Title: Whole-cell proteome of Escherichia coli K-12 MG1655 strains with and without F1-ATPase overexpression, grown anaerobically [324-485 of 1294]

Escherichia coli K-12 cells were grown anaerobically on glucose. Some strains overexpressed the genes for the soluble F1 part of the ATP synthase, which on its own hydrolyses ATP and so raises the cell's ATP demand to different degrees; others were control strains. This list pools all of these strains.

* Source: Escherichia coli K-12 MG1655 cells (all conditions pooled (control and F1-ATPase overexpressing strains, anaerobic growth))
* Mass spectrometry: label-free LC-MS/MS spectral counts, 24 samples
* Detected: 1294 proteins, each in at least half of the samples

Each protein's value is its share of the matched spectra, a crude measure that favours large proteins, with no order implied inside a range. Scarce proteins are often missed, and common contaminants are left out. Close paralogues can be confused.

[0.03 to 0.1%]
{"Gene name": "accB", "Accession": "P0ABD8", "Description": "Biotin carboxyl carrier protein of acetyl-CoA carboxylase"}
{"Gene name": "acuI", "Accession": "P26646", "Description": "Probable acrylyl-CoA reductase AcuI"}
{"Gene name": "agp", "Accession": "P19926", "Description": "Glucose-1-phosphatase"}
{"Gene name": "arcA", "Accession": "P0A9Q1", "Description": "Aerobic respiration control protein ArcA"}
{"Gene name": "argC", "Accession": "P11446", "Description": "N-acetyl-gamma-glutamyl-phosphate reductase"}
{"Gene name": "aroB", "Accession": "P07639", "Description": "3-dehydroquinate synthase"}
{"Gene name": "asnA", "Accession": "P00963", "Description": "Aspartate--ammonia ligase"}
{"Gene name": "atpH", "Accession": "P0ABA4", "Description": "ATP synthase subunit delta"}
{"Gene name": "bamB", "Accession": "P77774", "Description": "Outer membrane protein assembly factor BamB"}
{"Gene name": "bamC", "Accession": "P0A903", "Description": "Outer membrane protein assembly factor BamC"}
{"Gene name": "bcp", "Accession": "P0AE52", "Description": "Peroxiredoxin Bcp"}
{"Gene name": "bfr", "Accession": "P0ABD3", "Description": "Bacterioferritin"}
{"Gene name": "clpP", "Accession": "P0A6G7", "Description": "ATP-dependent Clp protease proteolytic subunit"}
{"Gene name": "clpX", "Accession": "P0A6H1", "Description": "ATP-dependent Clp protease ATP-binding subunit ClpX"}
{"Gene name": "copA", "Accession": "Q59385", "Description": "Copper-exporting P-type ATPase"}
{"Gene name": "cysH", "Accession": "P17854", "Description": "Phosphoadenosine 5'-phosphosulfate reductase"}
{"Gene name": "cysN", "Accession": "P23845", "Description": "Sulfate adenylyltransferase subunit 1"}
{"Gene name": "dacA", "Accession": "P0AEB2", "Description": "D-alanyl-D-alanine carboxypeptidase DacA"}
{"Gene name": "dapA", "Accession": "P0A6L2", "Description": "4-hydroxy-tetrahydrodipicolinate synthase"}
{"Gene name": "dcp", "Accession": "P24171", "Description": "Dipeptidyl carboxypeptidase"}
{"Gene name": "dcrB", "Accession": "P0AEE1", "Description": "Inner membrane lipoprotein DcrB"}
{"Gene name": "def", "Accession": "P0A6K3", "Description": "Peptide deformylase"}
{"Gene name": "deoC", "Accession": "P0A6L0", "Description": "Deoxyribose-phosphate aldolase"}
{"Gene name": "dhaM", "Accession": "P37349", "Description": "PEP-dependent dihydroxyacetone kinase, phosphoryl donor subunit DhaM"}
{"Gene name": "dkgA", "Accession": "Q46857", "Description": "Methylglyoxal reductase DkgA"}
{"Gene name": "dksA", "Accession": "P0ABS1", "Description": "RNA polymerase-binding transcription factor DksA"}
{"Gene name": "dld", "Accession": "P06149", "Description": "Quinone-dependent D-lactate dehydrogenase"}
{"Gene name": "dolP", "Accession": "P64596", "Description": "Outer membrane lipoprotein DolP"}
{"Gene name": "dppF", "Accession": "P37313", "Description": "Dipeptide transport ATP-binding protein DppF"}
{"Gene name": "eda", "Accession": "P0A955", "Description": "KHG/KDPG aldolase"}
{"Gene name": "fabA", "Accession": "P0A6Q3", "Description": "3-hydroxydecanoyl-[acyl-carrier-protein] dehydratase"}
{"Gene name": "fabD", "Accession": "P0AAI9", "Description": "Malonyl CoA-acyl carrier protein transacylase"}
{"Gene name": "fabH", "Accession": "P0A6R0", "Description": "Beta-ketoacyl-[acyl-carrier-protein] synthase III"}
{"Gene name": "fklB", "Accession": "P0A9L3", "Description": "FKBP-type 22 kDa peptidyl-prolyl cis-trans isomerase"}
{"Gene name": "fkpA", "Accession": "P45523", "Description": "FKBP-type peptidyl-prolyl cis-trans isomerase FkpA"}
{"Gene name": "folD", "Accession": "P24186", "Description": "Bifunctional protein FolD"}
{"Gene name": "folE", "Accession": "P0A6T5", "Description": "GTP cyclohydrolase 1"}
{"Gene name": "frmA", "Accession": "P25437", "Description": "S-(hydroxymethyl)glutathione dehydrogenase"}
{"Gene name": "ftnA", "Accession": "P0A998", "Description": "Bacterial non-heme ferritin"}
{"Gene name": "galF", "Accession": "P0AAB6", "Description": "UTP--glucose-1-phosphate uridylyltransferase"}
{"Gene name": "galM", "Accession": "P0A9C3", "Description": "Aldose 1-epimerase"}
{"Gene name": "galU", "Accession": "P0AEP3", "Description": "UTP--glucose-1-phosphate uridylyltransferase"}
{"Gene name": "gatA", "Accession": "P69828", "Description": "PTS system galactitol-specific EIIA component"}
{"Gene name": "gatZ", "Accession": "P0C8J8", "Description": "D-tagatose-1,6-bisphosphate aldolase subunit GatZ"}
{"Gene name": "gldA", "Accession": "P0A9S5", "Description": "Glycerol dehydrogenase"}
{"Gene name": "glk", "Accession": "P0A6V8", "Description": "Glucokinase"}
{"Gene name": "glmM", "Accession": "P31120", "Description": "Phosphoglucosamine mutase"}
{"Gene name": "gpmB", "Accession": "P0A7A2", "Description": "Probable phosphoglycerate mutase GpmB"}
{"Gene name": "gpt", "Accession": "P0A9M5", "Description": "Xanthine-guanine phosphoribosyltransferase"}
{"Gene name": "grpE", "Accession": "P09372", "Description": "Protein GrpE"}
{"Gene name": "grxB", "Accession": "P0AC59", "Description": "Glutaredoxin 2"}
{"Gene name": "grxC", "Accession": "P0AC62", "Description": "Glutaredoxin 3"}
{"Gene name": "gss", "Accession": "P0AES0", "Description": "Bifunctional glutathionylspermidine synthetase/amidase"}
{"Gene name": "hdhA", "Accession": "P0AET8", "Description": "7alpha-hydroxysteroid dehydrogenase"}
{"Gene name": "hemL", "Accession": "P23893", "Description": "Glutamate-1-semialdehyde 2,1-aminomutase"}
{"Gene name": "hflC", "Accession": "P0ABC3", "Description": "Modulator of FtsH protease HflC"}
{"Gene name": "hflX", "Accession": "P25519", "Description": "GTPase HflX"}
{"Gene name": "hinT", "Accession": "P0ACE7", "Description": "Purine nucleoside phosphoramidase"}
{"Gene name": "hisB", "Accession": "P06987", "Description": "Histidine biosynthesis bifunctional protein HisB"}
{"Gene name": "hisC", "Accession": "P06986", "Description": "Histidinol-phosphate aminotransferase"}
{"Gene name": "hisD", "Accession": "P06988", "Description": "Histidinol dehydrogenase"}
{"Gene name": "hisS", "Accession": "P60906", "Description": "Histidine--tRNA ligase"}
{"Gene name": "hldD", "Accession": "P67910", "Description": "ADP-L-glycero-D-manno-heptose-6-epimerase"}
{"Gene name": "hldE", "Accession": "P76658", "Description": "Bifunctional protein HldE"}
{"Gene name": "hscA", "Accession": "P0A6Z1", "Description": "Chaperone protein HscA"}
{"Gene name": "hsdM", "Accession": "P08957", "Description": "Type I restriction enzyme EcoKI methylase subunit"}
{"Gene name": "hslO", "Accession": "P0A6Y5", "Description": "33 kDa chaperonin"}
{"Gene name": "hupA", "Accession": "P0ACF0", "Description": "DNA-binding protein HU-alpha"}
{"Gene name": "hycE", "Accession": "P16431", "Description": "Formate hydrogenlyase subunit 5"}
{"Gene name": "icd", "Accession": "P08200", "Description": "Isocitrate dehydrogenase [NADP]"}
{"Gene name": "ilvE", "Accession": "P0AB80", "Description": "Branched-chain-amino-acid aminotransferase"}
{"Gene name": "iscU", "Accession": "P0ACD4", "Description": "Iron-sulfur cluster assembly scaffold protein IscU"}
{"Gene name": "kdgK", "Accession": "P37647", "Description": "2-dehydro-3-deoxygluconokinase"}
{"Gene name": "kdsB", "Accession": "P04951", "Description": "3-deoxy-manno-octulosonate cytidylyltransferase"}
{"Gene name": "ldhA", "Accession": "P52643", "Description": "D-lactate dehydrogenase"}
{"Gene name": "lepA", "Accession": "P60785", "Description": "Elongation factor 4"}
{"Gene name": "leuD", "Accession": "P30126", "Description": "3-isopropylmalate dehydratase small subunit"}
{"Gene name": "livK", "Accession": "P04816", "Description": "Leucine-specific-binding protein"}
{"Gene name": "lpoA", "Accession": "P45464", "Description": "Penicillin-binding protein activator LpoA"}
{"Gene name": "lrp", "Accession": "P0ACJ0", "Description": "Leucine-responsive regulatory protein"}
{"Gene name": "maeB", "Accession": "P76558", "Description": "NADP-dependent malic enzyme"}
{"Gene name": "manZ", "Accession": "P69805", "Description": "PTS system mannose-specific EIID component"}
{"Gene name": "map", "Accession": "P0AE18", "Description": "Methionine aminopeptidase"}
{"Gene name": "metB", "Accession": "P00935", "Description": "Cystathionine gamma-synthase"}
{"Gene name": "metJ", "Accession": "P0A8U6", "Description": "Met repressor"}
{"Gene name": "metN", "Accession": "P30750", "Description": "Methionine import ATP-binding protein MetN"}
{"Gene name": "mfd", "Accession": "P30958", "Description": "Transcription-repair-coupling factor"}
{"Gene name": "mlaD", "Accession": "P64604", "Description": "Intermembrane phospholipid transport system binding protein MlaD"}
{"Gene name": "moeA", "Accession": "P12281", "Description": "Molybdopterin molybdenumtransferase"}
{"Gene name": "mtlA", "Accession": "P00550", "Description": "PTS system mannitol-specific EIICBA component"}
{"Gene name": "ndk", "Accession": "P0A763", "Description": "Nucleoside diphosphate kinase"}
{"Gene name": "nuoC", "Accession": "P33599", "Description": "NADH-quinone oxidoreductase subunit C/D"}
{"Gene name": "nuoG", "Accession": "P33602", "Description": "NADH-quinone oxidoreductase subunit G"}
{"Gene name": "nusG", "Accession": "P0AFG0", "Description": "Transcription termination/antitermination protein NusG"}
{"Gene name": "oppC", "Accession": "P0AFH6", "Description": "Oligopeptide transport system permease protein OppC"}
{"Gene name": "osmY", "Accession": "P0AFH8", "Description": "Osmotically-inducible protein Y"}
{"Gene name": "pal", "Accession": "P0A912", "Description": "Peptidoglycan-associated lipoprotein"}
{"Gene name": "pdxJ", "Accession": "P0A794", "Description": "Pyridoxine 5'-phosphate synthase"}
{"Gene name": "pepB", "Accession": "P37095", "Description": "Peptidase B"}
{"Gene name": "pepP", "Accession": "P15034", "Description": "Xaa-Pro aminopeptidase"}
{"Gene name": "pepQ", "Accession": "P21165", "Description": "Xaa-Pro dipeptidase"}
{"Gene name": "pfkA", "Accession": "P0A796", "Description": "ATP-dependent 6-phosphofructokinase isozyme 1"}
{"Gene name": "phoP", "Accession": "P23836", "Description": "Transcriptional regulatory protein PhoP"}
{"Gene name": "pntA", "Accession": "P07001", "Description": "NAD(P) transhydrogenase subunit alpha"}
{"Gene name": "prc", "Accession": "P23865", "Description": "Tail-specific protease"}
{"Gene name": "prlC", "Accession": "P27298", "Description": "Oligopeptidase A"}
{"Gene name": "proB", "Accession": "P0A7B5", "Description": "Glutamate 5-kinase"}
{"Gene name": "proS", "Accession": "P16659", "Description": "Proline--tRNA ligase"}
{"Gene name": "pspA", "Accession": "P0AFM6", "Description": "Phage shock protein A"}
{"Gene name": "purB", "Accession": "P0AB89", "Description": "Adenylosuccinate lyase"}
{"Gene name": "purM", "Accession": "P08178", "Description": "Phosphoribosylformylglycinamidine cyclo-ligase"}
{"Gene name": "purU", "Accession": "P37051", "Description": "Formyltetrahydrofolate deformylase"}
{"Gene name": "qorA", "Accession": "P28304", "Description": "Quinone oxidoreductase 1"}
{"Gene name": "rbsB", "Accession": "P02925", "Description": "Ribose import binding protein RbsB"}
{"Gene name": "rcsF", "Accession": "P69411", "Description": "Outer membrane lipoprotein RcsF"}
{"Gene name": "rfbA", "Accession": "P37744", "Description": "Glucose-1-phosphate thymidylyltransferase 1"}
{"Gene name": "rhlB", "Accession": "P0A8J8", "Description": "ATP-dependent RNA helicase RhlB"}
{"Gene name": "ribD", "Accession": "P25539", "Description": "Riboflavin biosynthesis protein RibD"}
{"Gene name": "rnc", "Accession": "P0A7Y0", "Description": "Ribonuclease 3"}
{"Gene name": "rodZ", "Accession": "P27434", "Description": "Cytoskeleton protein RodZ"}
{"Gene name": "rplQ", "Accession": "P0AG44", "Description": "Large ribosomal subunit protein bL17"}
{"Gene name": "rplW", "Accession": "P0ADZ0", "Description": "Large ribosomal subunit protein uL23"}
{"Gene name": "rpmB", "Accession": "P0A7M2", "Description": "Large ribosomal subunit protein bL28"}
{"Gene name": "rpmE", "Accession": "P0A7M9", "Description": "Large ribosomal subunit protein bL31"}
{"Gene name": "rpsM", "Accession": "P0A7S9", "Description": "Small ribosomal subunit protein uS13"}
{"Gene name": "rpsP", "Accession": "P0A7T3", "Description": "Small ribosomal subunit protein bS16"}
{"Gene name": "rpsR", "Accession": "P0A7T7", "Description": "Small ribosomal subunit protein bS18"}
{"Gene name": "rraA", "Accession": "P0A8R0", "Description": "Regulator of ribonuclease activity A"}
{"Gene name": "rsuA", "Accession": "P0AA43", "Description": "Ribosomal small subunit pseudouridine synthase A"}
{"Gene name": "secB", "Accession": "P0AG86", "Description": "Protein-export protein SecB"}
{"Gene name": "slyD", "Accession": "P0A9K9", "Description": "FKBP-type peptidyl-prolyl cis-trans isomerase SlyD"}
{"Gene name": "speA", "Accession": "P21170", "Description": "Biosynthetic arginine decarboxylase"}
{"Gene name": "sra", "Accession": "P68191", "Description": "Stationary-phase-induced ribosome-associated protein"}
{"Gene name": "sseA", "Accession": "P31142", "Description": "3-mercaptopyruvate sulfurtransferase"}
{"Gene name": "sucC", "Accession": "P0A836", "Description": "Succinate--CoA ligase [ADP-forming] subunit beta"}
{"Gene name": "tatA", "Accession": "P69428", "Description": "Sec-independent protein translocase protein TatA"}
{"Gene name": "tgt", "Accession": "P0A847", "Description": "Queuine tRNA-ribosyltransferase"}
{"Gene name": "topA", "Accession": "P06612", "Description": "DNA topoisomerase 1"}
{"Gene name": "trpA", "Accession": "P0A877", "Description": "Tryptophan synthase alpha chain"}
{"Gene name": "trpB", "Accession": "P0A879", "Description": "Tryptophan synthase beta chain"}
{"Gene name": "trpC", "Accession": "P00909", "Description": "Tryptophan biosynthesis protein TrpCF"}
{"Gene name": "tyrA", "Accession": "P07023", "Description": "T-protein"}
{"Gene name": "yajC", "Accession": "P0ADZ7", "Description": "Sec translocon accessory complex subunit YajC"}
{"Gene name": "ybaB", "Accession": "P0A8B5", "Description": "Nucleoid-associated protein YbaB"}
{"Gene name": "ybgI", "Accession": "P0AFP6", "Description": "GTP cyclohydrolase 1 type 2 homolog"}
{"Gene name": "ybhC", "Accession": "P46130", "Description": "Putative acyl-CoA thioester hydrolase YbhC"}
{"Gene name": "ybiS", "Accession": "P0AAX8", "Description": "Probable L,D-transpeptidase YbiS"}
{"Gene name": "yceD", "Accession": "P0AB28", "Description": "Large ribosomal RNA subunit accumulation protein YceD"}
{"Gene name": "ycfP", "Accession": "P0A8E1", "Description": "UPF0227 protein YcfP"}
{"Gene name": "ydfG", "Accession": "P39831", "Description": "NADP-dependent 3-hydroxy acid dehydrogenase YdfG"}
{"Gene name": "yeaG", "Accession": "P0ACY3", "Description": "Serine/threonine kinase YeaG"}
{"Gene name": "yegP", "Accession": "P76402", "Description": "UPF0339 protein YegP"}
{"Gene name": "yfbU", "Accession": "P0A8W8", "Description": "UPF0304 protein YfbU"}
{"Gene name": "yghA", "Accession": "P0AG84", "Description": "Uncharacterized oxidoreductase YghA"}
{"Gene name": "yghU", "Accession": "Q46845", "Description": "Disulfide-bond oxidoreductase YghU"}
{"Gene name": "ygiN", "Accession": "P0ADU2", "Description": "Probable quinol monooxygenase YgiN"}
{"Gene name": "yhbS", "Accession": "P63417", "Description": "Uncharacterized N-acetyltransferase YhbS"}
{"Gene name": "ynfF", "Accession": "P77783", "Description": "Probable dimethyl sulfoxide reductase chain YnfF"}
{"Gene name": "ynfG", "Accession": "P0AAJ1", "Description": "Probable anaerobic dimethyl sulfoxide reductase chain YnfG"}
{"Gene name": "yqhD", "Accession": "Q46856", "Description": "NADPH-dependent aldehyde reductase YqhD"}
{"Gene name": "yqjD", "Accession": "P64581", "Description": "Uncharacterized protein YqjD"}
{"Gene name": "zapG", "Accession": "P0ADW3", "Description": "Z-ring associated protein G"}